**Metabolite changes in Plasmodium falciparum-infected red blood cells treated with heterospirocyclic compound 25 (HILIC negative mode)**

Magnet-purified trophozoite-stage P. falciparum 3D7 parasites in human red blood cells were exposed for 5 h to compound 25, a newly synthesised heterospirocyclic antimalarial, or to the DMSO vehicle. The parasite relies entirely on de novo pyrimidine synthesis, in which aspartate is converted through carbamoyl-aspartate and dihydroorotate to orotate and then UMP.

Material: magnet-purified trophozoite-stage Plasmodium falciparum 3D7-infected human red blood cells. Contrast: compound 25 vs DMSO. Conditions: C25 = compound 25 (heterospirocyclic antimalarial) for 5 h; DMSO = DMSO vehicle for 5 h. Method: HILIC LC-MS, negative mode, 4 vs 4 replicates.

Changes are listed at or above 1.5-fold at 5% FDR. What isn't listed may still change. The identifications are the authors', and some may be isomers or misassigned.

Of 269 compounds tested, 4 were higher and 5 lower in “C25” than in “DMSO”.

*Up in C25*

| Metabolite | Fold change | Same direction in | q |
| --- | --- | --- | --- |
| Dihydroorotic acid | 11-fold | 4/4 | 0.004 |
| Orotic acid | 8.7-fold | 4/4 | 0.002 |
| Gluconolactone | 3.5-fold | 4/4 | 0.009 |
| 4-Hydroxybenzaldehyde | 2.7-fold | 4/4 | 0.002 |

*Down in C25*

| Name | Fold change | Same direction in | q |
| --- | --- | --- | --- |
| 1-Piperideine-2-carboxylic acid | 2.9-fold | 4/4 | 0.01 |
| Citric acid | 2.4-fold | 4/4 | 0.05 |
| 4-Acetamido-2-aminobutanoic acid | 2-fold | 4/4 | 0.004 |
| Aspartic acid | 2-fold | 4/4 | 0.009 |
| 2,4-Diaminopentanoic acid | 1.7-fold | 4/4 | 0.05 |

Dihydroorotic acid and orotic acid rise about 11- and 9-fold, pointing to disruption of pyrimidine synthesis. Aspartic acid, a starting substrate of that pathway, falls about 2-fold, as does citric acid. A similar pattern appears with atovaquone, which also blocks this pathway.